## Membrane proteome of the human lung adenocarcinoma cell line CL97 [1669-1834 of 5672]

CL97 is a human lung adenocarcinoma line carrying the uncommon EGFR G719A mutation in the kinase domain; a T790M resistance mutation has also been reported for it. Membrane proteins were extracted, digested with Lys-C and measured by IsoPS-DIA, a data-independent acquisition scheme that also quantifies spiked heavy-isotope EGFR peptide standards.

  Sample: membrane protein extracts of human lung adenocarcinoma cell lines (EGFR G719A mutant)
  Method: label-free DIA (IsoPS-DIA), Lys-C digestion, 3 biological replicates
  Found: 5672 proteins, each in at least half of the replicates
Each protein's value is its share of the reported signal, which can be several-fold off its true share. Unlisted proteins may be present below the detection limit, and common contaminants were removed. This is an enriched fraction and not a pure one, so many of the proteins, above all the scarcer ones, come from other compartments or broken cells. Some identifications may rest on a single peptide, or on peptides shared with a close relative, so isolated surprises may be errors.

  GNPDA1 (Glucosamine-6-phosphate deaminase 1) [P46926] — 64 ppm, known location: cytoplasm
  EIF4A3 (Eukaryotic initiation factor 4A-III) [P38919] — 64 ppm, known location: nucleus and cytoplasm
  MELTF (Melanotransferrin) [P08582] — 64 ppm, known location: cell membrane
  SEPTIN5 (Septin-5) [Q99719] — 64 ppm, known location: cytoplasm and cytoskeleton
  CNN2 (Calponin-2) [Q99439] — 64 ppm
  COX7B (Cytochrome c oxidase subunit 7B, mitochondrial) [P24311] — 64 ppm, known location: mitochondrion
  RHOQ (Rho-related GTP-binding protein RhoQ) [P17081] — 64 ppm, known location: cytoplasm and cell membrane
  DST (Dystonin) [Q03001] — 64 ppm, known location: cytoplasm and cytoskeleton
  TRAPPC5 (Trafficking protein particle complex subunit 5) [Q8IUR0] — 64 ppm, known location: Golgi and endoplasmic reticulum
  RANGAP1 (Ran GTPase-activating protein 1) [P46060] — 64 ppm, known location: cytoplasm and nucleus
  SELENOT (Thioredoxin reductase-like selenoprotein T) [P62341] — 64 ppm, known location: endoplasmic reticulum
  NIPSNAP2 (Protein NipSnap homolog 2) [O75323] — 64 ppm, known location: mitochondrion
  SORL1 (Sortilin-related receptor) [Q92673] — 64 ppm, known location: Golgi and endosome membrane
  TFPI (Tissue factor pathway inhibitor) [P10646] — 64 ppm, known location: secreted and microsome membrane
  COTL1 (Coactosin-like protein) [Q14019] — 64 ppm, known location: cytoplasm and cytoskeleton
  PTGES3 (Prostaglandin E synthase 3) [Q15185] — 64 ppm, known location: cytoplasm
  APOL2 (Apolipoprotein L2) [Q9BQE5] — 64 ppm, known location: cytoplasm
  MCUR1 (Mitochondrial calcium uniporter regulator 1) [Q96AQ8] — 64 ppm, known location: mitochondrion
  EXOC2 (Exocyst complex component 2) [Q96KP1] — 64 ppm, known location: midbody and midbody ring
  QDPR (Dihydropteridine reductase) [P09417] — 64 ppm
  NSUN5 (28S rRNA (cytosine-C(5))-methyltransferase) [Q96P11] — 64 ppm, known location: nucleus and nucleolus
  EDNRA (Endothelin-1 receptor) [P25101] — 64 ppm, known location: cell membrane
  PRDX2 (Peroxiredoxin-2) [P32119] — 64 ppm, known location: cytoplasm
  SLC38A9 (Neutral amino acid transporter 9) [Q8NBW4] — 64 ppm, known location: lysosome and late endosome membrane
  GHDC (GH3 domain-containing protein) [Q8N2G8] — 64 ppm, known location: endoplasmic reticulum and nucleus
  TRIM25 (E3 ubiquitin/ISG15 ligase TRIM25) [Q14258] — 63 ppm, known location: cytoplasm and stress granule
  PNPT1 (Polyribonucleotide nucleotidyltransferase 1, mitochondrial) [Q8TCS8] — 63 ppm, known location: cytoplasm and mitochondrion
  RPS10 (Small ribosomal subunit protein eS10) [P46783] — 63 ppm, known location: cytoplasm and nucleus
  DGKE (Diacylglycerol kinase epsilon) [P52429] — 63 ppm, known location: membrane and cytoplasm
  NES (Nestin) [P48681] — 63 ppm
  NCBP1 (Nuclear cap-binding protein subunit 1) [Q09161] — 63 ppm, known location: nucleus and cytoplasm
  MARK2 (Serine/threonine-protein kinase MARK2) [Q7KZI7] — 63 ppm, known location: cell membrane and cytoplasm
  TYW1 (S-adenosyl-L-methionine-dependent tRNA 4-demethylwyosine synthase TYW1) [Q9NV66] — 63 ppm
  CNNM1 (Metal transporter CNNM1) [Q9NRU3] — 63 ppm, known location: cell membrane
  COL18A1 (Collagen alpha-1(XVIII) chain) [P39060] — 63 ppm, known location: secreted and extracellular space
  HNRNPH1 (Heterogeneous nuclear ribonucleoprotein H) [P31943] — 63 ppm, known location: nucleus and nucleoplasm
  PRKAR1B (cAMP-dependent protein kinase type I-beta regulatory subunit) [P31321] — 63 ppm, known location: cell membrane
  HPRT1 (Hypoxanthine-guanine phosphoribosyltransferase) [P00492] — 63 ppm, known location: cytoplasm
  CPSF6 (Cleavage and polyadenylation specificity factor subunit 6) [Q16630] — 63 ppm, known location: nucleus and nucleoplasm
  COPS6 (COP9 signalosome complex subunit 6) [Q7L5N1] — 63 ppm, known location: nucleus and cytoplasm
  SLC2A10 (Solute carrier family 2, facilitated glucose transporter member 10) [O95528] — 63 ppm, known location: endomembrane system and cytoplasm
  SKIC3 (Superkiller complex protein 3) [Q6PGP7] — 63 ppm, known location: cytoplasm and nucleus
  SNAP29 (Synaptosomal-associated protein 29) [O95721] — 62 ppm, known location: cytoplasm and Golgi
  TMEM41A (Transmembrane protein 41A) [Q96HV5] — 62 ppm, known location: membrane
  CYP51A1 (Lanosterol 14-alpha demethylase) [Q16850] — 62 ppm, known location: endoplasmic reticulum and microsome membrane
  PSMD14 (26S proteasome non-ATPase regulatory subunit 14) [O00487] — 62 ppm
  PTPRK (Receptor-type tyrosine-protein phosphatase kappa) [Q15262] — 62 ppm, known location: cell junction and adherens junction
  SCO1 (Protein SCO1 homolog, mitochondrial) [O75880] — 62 ppm, known location: mitochondrion
  KIF23 (Kinesin-like protein KIF23) [Q02241] — 62 ppm, known location: nucleus and cytoplasm
  DDX19A (ATP-dependent RNA helicase DDX19A) [Q9NUU7] — 62 ppm, known location: cytoplasm and nucleus
  DAAM1 (Disheveled-associated activator of morphogenesis 1) [Q9Y4D1] — 62 ppm, known location: cytoplasm and cytoskeleton
  RFC4 (Replication factor C subunit 4) [P35249] — 62 ppm, known location: nucleus
  DNAJC9 (DnaJ homolog subfamily C member 9) [Q8WXX5] — 62 ppm, known location: nucleus and cytoplasm
  SLC46A1 (Proton-coupled folate transporter) [Q96NT5] — 62 ppm, known location: cell membrane and apical cell membrane
  MCM5 (DNA replication licensing factor MCM5) [P33992] — 62 ppm, known location: nucleus and chromosome
  SSRP1 (FACT complex subunit SSRP1) [Q08945] — 62 ppm, known location: nucleus and nucleolus
  ELOVL5 (Very long chain fatty acid elongase 5) [Q9NYP7] — 62 ppm, known location: endoplasmic reticulum and cell projection
  OGFOD3 (2-oxoglutarate and iron-dependent oxygenase domain-containing protein 3) [Q6PK18] — 62 ppm, known location: membrane
  MRPL41 (Large ribosomal subunit protein mL41) [Q8IXM3] — 61 ppm, known location: mitochondrion
  LAMC2 (Laminin subunit gamma-2) [Q13753] — 61 ppm, known location: secreted and extracellular space
  SLC46A3 (Lysosomal proton-coupled steroid conjugate and bile acid symporter SLC46A3) [Q7Z3Q1] — 61 ppm, known location: lysosome
  NACA (Nascent polypeptide-associated complex subunit alpha, muscle-specific form) [E9PAV3] — 61 ppm, known location: cytoplasm and nucleus
  ANTXR2 (Anthrax toxin receptor 2) [P58335] — 61 ppm, known location: cell membrane and endoplasmic reticulum
  HEATR1 (HEAT repeat-containing protein 1) [Q9H583] — 61 ppm, known location: nucleus and nucleolus
  EIF3H (Eukaryotic translation initiation factor 3 subunit H) [O15372] — 61 ppm, known location: cytoplasm
  NXF1 (Nuclear RNA export factor 1) [Q9UBU9] — 61 ppm, known location: nucleus and nucleoplasm
  NPLOC4 (Nuclear protein localization protein 4 homolog) [Q8TAT6] — 61 ppm, known location: cytoplasm and cytosol
  GSTK1 (Glutathione S-transferase kappa 1) [Q9Y2Q3] — 61 ppm, known location: peroxisome
  MYDGF (Myeloid-derived growth factor) [Q969H8] — 61 ppm, known location: secreted and endoplasmic reticulum
  WASL (Actin nucleation-promoting factor WASL) [O00401] — 61 ppm, known location: cytoplasm and cytoskeleton
  PPA1 (Inorganic pyrophosphatase) [Q15181] — 61 ppm, known location: cytoplasm
  SLC16A1 (Monocarboxylate transporter 1) [P53985] — 61 ppm, known location: cell membrane and basolateral cell membrane
  TPMT (Thiopurine S-methyltransferase) [P51580] — 61 ppm, known location: cytoplasm
  PLAT (Tissue-type plasminogen activator) [P00750] — 61 ppm, known location: secreted and extracellular space
  CDC42EP1 (Cdc42 effector protein 1) [Q00587] — 61 ppm, known location: endomembrane system and cytoplasm
  RHEB (GTP-binding protein Rheb) [Q15382] — 61 ppm, known location: endomembrane system and lysosome
  PRODH (Proline dehydrogenase 1, mitochondrial) [O43272] — 61 ppm, known location: mitochondrion
  WDR3 (WD repeat-containing protein 3) [Q9UNX4] — 60 ppm, known location: nucleus and nucleolus
  TBRG4 (FAST kinase domain-containing protein 4) [Q969Z0] — 60 ppm, known location: mitochondrion
  EPHA4 (Ephrin type-A receptor 4) [P54764] — 60 ppm, known location: cell membrane and cell projection
  CTSA (Lysosomal protective protein) [P10619] — 60 ppm, known location: lysosome
  ABHD17C (Alpha/beta hydrolase domain-containing protein 17C) [Q6PCB6] — 60 ppm, known location: recycling endosome membrane and cell projection
  GNPAT (Dihydroxyacetone phosphate acyltransferase) [O15228] — 60 ppm, known location: peroxisome
  CSTB (Cystatin-B) [P04080] — 60 ppm, known location: cytoplasm and nucleus
  POMK (Protein O-mannose kinase) [Q9H5K3] — 60 ppm, known location: endoplasmic reticulum
  CRKL (Crk-like protein) [P46109] — 60 ppm
  DOCK9 (Dedicator of cytokinesis protein 9) [Q9BZ29] — 60 ppm, known location: endomembrane system
  UGCG (Ceramide glucosyltransferase) [Q16739] — 60 ppm, known location: Golgi
  SEC13 (Protein SEC13 homolog) [P55735] — 60 ppm, known location: cytoplasmic vesicle and copii-coated vesicle membrane
  DSP (Desmoplakin) [P15924] — 60 ppm, known location: cell junction and desmosome
  YARS1 (Tyrosine--tRNA ligase, cytoplasmic) [P54577] — 60 ppm, known location: cytoplasm and nucleus
  ECHDC1 (Ethylmalonyl-CoA decarboxylase) [Q9NTX5] — 60 ppm, known location: cytoplasm and cytosol
  BID (BH3-interacting domain death agonist) [P55957] — 60 ppm, known location: cytoplasm and mitochondrion
  NUP155 (Nuclear pore complex protein Nup155) [O75694] — 60 ppm, known location: nucleus and nuclear pore complex
  CLCN5 (H(+)/Cl(-) exchange transporter 5) [P51795] — 60 ppm, known location: Golgi and endosome membrane
  CAT (Catalase) [P04040] — 59 ppm, known location: peroxisome
  CCDC22 (Coiled-coil domain-containing protein 22) [O60826] — 59 ppm, known location: endosome and cytoplasm
  NUP93 (Nuclear pore complex protein Nup93) [Q8N1F7] — 59 ppm, known location: nucleus and nuclear pore complex
  PIGA (Phosphatidylinositol N-acetylglucosaminyltransferase subunit A) [P37287] — 59 ppm, known location: endoplasmic reticulum
  MYL12B/MYL12A/MYL9 (Myosin regulatory light chain 12B) [O14950] — 59 ppm
  PSME2 (Proteasome activator complex subunit 2) [Q9UL46] — 59 ppm
  CNOT1 (CCR4-NOT transcription complex subunit 1) [A5YKK6] — 59 ppm, known location: cytoplasm and p-body
  FN3K (Fructosamine-3-kinase) [Q9H479] — 59 ppm
  ECH1 (Delta(3,5)-Delta(2,4)-dienoyl-CoA isomerase, mitochondrial) [Q13011] — 59 ppm, known location: mitochondrion and peroxisome
  HIP1R (Huntingtin-interacting protein 1-related protein) [O75146] — 59 ppm, known location: cytoplasm and perinuclear region
  ROR2 (Tyrosine-protein kinase transmembrane receptor ROR2) [Q01974] — 59 ppm, known location: cell membrane
  MCM2 (DNA replication licensing factor MCM2) [P49736] — 59 ppm, known location: nucleus and chromosome
  SNX14 (Sorting nexin-14) [Q9Y5W7] — 59 ppm, known location: lysosome and late endosome membrane
  TMPPE (Transmembrane protein with metallophosphoesterase domain) [Q6ZT21] — 59 ppm, known location: membrane
  EPDR1 (Mammalian ependymin-related protein 1) [Q9UM22] — 59 ppm, known location: lysosome and secreted
  ANLN (Anillin) [Q9NQW6] — 59 ppm, known location: nucleus and cytoplasm
  TMEM19 (Transmembrane protein 19) [Q96HH6] — 59 ppm, known location: membrane
  NDC1 (Nucleoporin NDC1) [Q9BTX1] — 58 ppm, known location: nucleus and nuclear pore complex
  UPF1 (Regulator of nonsense transcripts 1) [Q92900] — 58 ppm, known location: cytoplasm and p-body
  NHS (Actin remodeling regulator NHS) [Q6T4R5] — 58 ppm, known location: apical cell membrane and cell projection
  THBD (Thrombomodulin) [P07204] — 58 ppm, known location: membrane
  YWHAH (14-3-3 protein eta) [Q04917] — 58 ppm
  CDK5 (Cyclin-dependent kinase 5) [Q00535] — 58 ppm, known location: cytoplasm and nucleus
  LCLAT1 (Lysocardiolipin acyltransferase 1) [Q6UWP7] — 58 ppm, known location: endoplasmic reticulum
  RAB3GAP1 (Rab3 GTPase-activating protein catalytic subunit) [Q15042] — 58 ppm, known location: cytoplasm and endoplasmic reticulum
  NEDD8 (Ubiquitin-like protein NEDD8) [Q15843] — 58 ppm, known location: nucleus
  MAGOH/MAGOHB (Protein mago nashi homolog) [P61326] — 58 ppm, known location: nucleus and cytoplasm
  AURKAIP1 (Small ribosomal subunit protein mS38) [Q9NWT8] — 58 ppm, known location: mitochondrion and nucleus
  TMEM164 (Transmembrane protein 164) [Q5U3C3] — 58 ppm, known location: membrane
  GNA14 (Guanine nucleotide-binding protein subunit alpha-14) [O95837] — 58 ppm
  PAIP1 (Polyadenylate-binding protein-interacting protein 1) [Q9H074] — 58 ppm, known location: cytoplasm
  RAD21 (Double-strand-break repair protein rad21 homolog) [O60216] — 58 ppm, detected in 2 of 3, known location: nucleus and chromosome
  RALY (RNA-binding protein Raly) [Q9UKM9] — 58 ppm, known location: nucleus
  MYO9B (Unconventional myosin-IXb) [Q13459] — 58 ppm, known location: cytoplasm and cell cortex
  UGGT2 (UDP-glucose:glycoprotein glucosyltransferase 2) [Q9NYU1] — 57 ppm, known location: endoplasmic reticulum
  MARS1 (Methionine--tRNA ligase, cytoplasmic) [P56192] — 57 ppm, known location: cytoplasm and cytosol
  TAOK1 (Serine/threonine-protein kinase TAO1) [Q7L7X3] — 57 ppm, known location: cytoplasm
  NOC2L (Nucleolar complex protein 2 homolog) [Q9Y3T9] — 57 ppm, known location: nucleus and nucleoplasm
  TMEM39B (Transmembrane protein 39B) [Q9GZU3] — 57 ppm, known location: endoplasmic reticulum
  CTNNBL1 (Beta-catenin-like protein 1) [Q8WYA6] — 57 ppm, known location: nucleus and cytoplasm
  TBC1D15 (TBC1 domain family member 15) [Q8TC07] — 57 ppm, known location: cytoplasm
  FAM120A (Constitutive coactivator of PPAR-gamma-like protein 1) [Q9NZB2] — 57 ppm, known location: cytoplasm and cell membrane
  NAA50 (N-alpha-acetyltransferase 50) [Q9GZZ1] — 57 ppm, known location: cytoplasm and nucleus
  NADK2 (NAD kinase 2, mitochondrial) [Q4G0N4] — 57 ppm, known location: mitochondrion
  PPP1R12A (Protein phosphatase 1 regulatory subunit 12A) [O14974] — 57 ppm, known location: cytoplasm and cytoskeleton
  UFL1 (E3 UFM1-protein ligase 1) [O94874] — 57 ppm, known location: endoplasmic reticulum and cytoplasm
  CLU (Clusterin) [P10909] — 56 ppm, known location: secreted and cytoplasm
  BAIAP2 (BAR/IMD domain-containing adapter protein 2) [Q9UQB8] — 56 ppm, known location: cytoplasm and membrane
  ERLEC1 (Endoplasmic reticulum lectin 1) [Q96DZ1] — 56 ppm, known location: endoplasmic reticulum
  PXMP4 (Peroxisomal membrane protein 4) [Q9Y6I8] — 56 ppm, known location: peroxisome
  NIPA2 (Magnesium transporter NIPA2) [Q8N8Q9] — 56 ppm, known location: cell membrane and early endosome
  NPC2 (NPC intracellular cholesterol transporter 2) [P61916] — 56 ppm, known location: secreted and endoplasmic reticulum
  PBK (Lymphokine-activated killer T-cell-originated protein kinase) [Q96KB5] — 56 ppm
  FHL1 (Four and a half LIM domains protein 1) [Q13642] — 56 ppm, known location: cytoplasm and nucleus
  STARD3 (StAR-related lipid transfer protein 3) [Q14849] — 56 ppm, known location: late endosome membrane
  MRPL12 (Large ribosomal subunit protein bL12m) [P52815] — 56 ppm, known location: mitochondrion
  EXOC3 (Exocyst complex component 3) [O60645] — 56 ppm, known location: cytoplasm and perinuclear region
  MAN2B1 (Lysosomal alpha-mannosidase) [O00754] — 56 ppm, known location: lysosome
  MRPL35 (Large ribosomal subunit protein bL35m) [Q9NZE8] — 56 ppm, known location: mitochondrion
  GAR1 (H/ACA ribonucleoprotein complex subunit 1) [Q9NY12] — 56 ppm, known location: nucleus and nucleolus
  SUGT1 (Protein SGT1 homolog) [Q9Y2Z0] — 56 ppm, known location: cytoplasm and nucleus
  APLP2 (Amyloid beta precursor like protein 2) [Q06481] — 56 ppm, known location: cell membrane and nucleus
  ERBB2 (Receptor tyrosine-protein kinase erbB-2) [P04626] — 56 ppm, known location: cell membrane and cell projection
  PUM3 (Pumilio homolog 3) [Q15397] — 56 ppm, known location: nucleus and nucleolus
  EIF3C (Eukaryotic translation initiation factor 3 subunit C) [Q99613] — 56 ppm, known location: cytoplasm
  FLII (Protein flightless-1 homolog) [Q13045] — 56 ppm, known location: nucleus and cytoplasm
  ADAM17 (Disintegrin and metalloproteinase domain-containing protein 17) [P78536] — 56 ppm, known location: cell membrane
  HMGB3 (High mobility group protein B3) [O15347] — 55 ppm, known location: nucleus and chromosome
  RBM28 (RNA-binding protein 28) [Q9NW13] — 55 ppm, known location: nucleus and nucleolus
  OCIAD1 (OCIA domain-containing protein 1) [Q9NX40] — 55 ppm, known location: endosome
  UBE3C (Ubiquitin-protein ligase E3C) [Q15386] — 55 ppm